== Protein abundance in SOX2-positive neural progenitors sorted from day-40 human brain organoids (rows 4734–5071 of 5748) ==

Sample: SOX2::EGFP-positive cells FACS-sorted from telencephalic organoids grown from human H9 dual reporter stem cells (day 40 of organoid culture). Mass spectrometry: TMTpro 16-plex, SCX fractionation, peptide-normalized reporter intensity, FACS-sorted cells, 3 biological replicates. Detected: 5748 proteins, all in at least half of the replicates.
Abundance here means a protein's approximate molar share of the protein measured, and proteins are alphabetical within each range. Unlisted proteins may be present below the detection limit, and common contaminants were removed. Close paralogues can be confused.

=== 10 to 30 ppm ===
- ABHD13
- ABL1
- ACOX3
- AHDC1
- AKAP1
- ALS2
- AMFR
- ANAPC1
- ANAPC2
- ANKZF1
- ANXA1
- AP1AR
- AP3M2
- ARFGEF1
- ARHGEF11
- ARHGEF18
- ARMC9
- ARMH3
- ARSK
- ASCC2
- ASCC3
- ATG16L1
- ATP1A2
- ATRN
- BACH2
- BAZ2B
- BCAR1
- BCLAF3
- BCOR
- BICRA
- BIRC2
- BLOC1S3
- BMI1
- BRSK1
- CACNB3
- CADM2
- CAMKK2
- CARD19
- CCDC174
- CCDC82
- CCDC88C
- CCP110
- CDK12
- CDK13
- CDKAL1
- CECR2
- CELF4
- CENPL
- CENPT
- CEP57
- CHUK
- CKAP2
- CLVS2
- CMIP
- CNTN1
- CUL7
- CUTC
- CWC25
- CWF19L2
- CYP2U1
- DAGLB
- DERPC
- DGKE
- DHX34
- DIAPH2
- DLG1
- DMTN
- DMXL2
- DNM1
- DNM3
- DOCK1
- DPF1
- DPH5
- DPP9
- DST
- DUS2
- DVL3
- EGFR
- EHD3
- ELF2
- ENC1
- ENGASE
- ENPP4
- ETNK1
- EXTL3
- FAAP100
- FAM117B
- FAM76A
- FCHO2
- FEM1B
- FERRY3
- FHIP1B
- FRA10AC1
- FUT11
- GALT
- GCC2
- GDPGP1
- GGA3
- GNL3L
- GOLGA4
- GPR107
- GSE1
- GSN
- GTF2H3
- HARS2
- HAUS5
- HMGCR
- HNRNPA1L2
- HTRA1
- HYI
- IFI16
- IFT74
- IKBKB
- IKZF5
- INSM1
- INTS8
- ITGA6
- JAKMIP2
- JMY
- JUN
- KAT14
- KBTBD4
- KBTBD6
- KCMF1
- KCTD10
- KDM2B
- KIAA0319L
- KIAA0930
- KIAA1191
- KIF1B
- KIF22
- KLF12
- KLHDC2
- KLHL11
- KLHL22
- KLHL25
- KSR1
- L3MBTL2
- LCMT2
- LENG8
- LIMCH1
- LIMK1
- LIN37
- LIN9
- LRBA
- LSM11
- LZTS1
- MAN1A2
- MAPK11
- MARCHF6
- MARK1
- MBLAC2
- MDN1
- MED14
- METTL9
- MEX3D
- MGA
- MIA2
- MICAL3
- MICU2
- MIDEAS
- MIOS
- MKLN1
- MKRN2
- MPDZ
- MTA3
- MTMR12
- MTMR14
- MTMR2
- MYO1C
- NCAN
- NCAPD3
- NCAPH2
- NCOA6
- NECAB2
- NEU1
- NF1
- NFIX
- NFS1
- NISCH
- NOTCH1
- NRDE2
- NSG2
- NSMCE4A
- NUMBL
- NVL
- OLIG2
- OSBPL1A
- OSBPL5
- OXR1
- PALS1
- PANK2
- PANX1
- PAXIP1
- PCGF1
- PDZD8
- PFKFB3
- PHF12
- PHF24
- PIK3C2A
- PIK3C2B
- PIK3CA
- PIP4P2
- PLCD1
- PLCL2
- PLXNA1
- PLXNA2
- PNMA1
- POC1A
- POLI
- POLR2M
- POLR3E
- PPFIA2
- PPP2CB
- PPP2R5A
- PRKCB
- PRKCE
- PRMT2
- PRNP
- PRORP
- PRR12
- PSME4
- PTBP3
- PTGES
- PTGFRN
- PTPN2
- PTPRA
- PUS3
- QSER1
- R3HDM1
- RAB33B
- RABEP2
- RABGAP1L
- RAPGEF1
- RARS2
- RAVER2
- RBM19
- RFX5
- RGS12
- RIPOR1
- RLF
- RLIG1
- ROGDI
- RPAP1
- SACS
- SARAF
- SBNO1
- SCAND1
- SCRT2
- SH3KBP1
- SIAE
- SLC17A5
- SLC25A23
- SLC2A3
- SLC33A1
- SLC39A10
- SLFN5
- SLMAP
- SMAD5
- SMC5
- SMCR8
- SNX18
- SNX30
- SPHK2
- SPIRE1
- SRGAP1
- SSTR2
- STARD7
- STAT2
- STK24
- STK25
- STK32C
- STON1
- SUPT3H
- SV2A
- TAF5L
- TARBP2
- TARS3
- TBK1
- TECPR2
- TFAP2C
- TFE3
- TIGD1
- TK2
- TLE1
- TMCC1
- TMEM161B
- TMEM231
- TMF1
- TMTC3
- TMTC4
- TNRC6B
- TRAF3IP1
- TRAPPC9
- TRIM13
- TRIM5
- TRMT11
- TSC1
- TSC22D4
- TSPYL4
- TUB
- TUBG1
- TUT4
- TYW5
- UBN1
- UBR1
- UEVLD
- URB1
- VARS2
- VPS41
- WDCP
- WDR6
- WDR7
- WDR75
- XPR1
- YEATS2
- ZBTB11
- ZBTB20
- ZC3H10
- ZC3HAV1
- ZER1
- ZFTA
- ZGPAT
- ZHX1
- ZHX2
- ZKSCAN8
- ZNF121
- ZNF131
- ZNF189
- ZNF260
- ZNF423
- ZNF521
- ZNF622
- ZNF627
- ZNHIT2
- ZSWIM9
- ZYG11B
- ZZEF1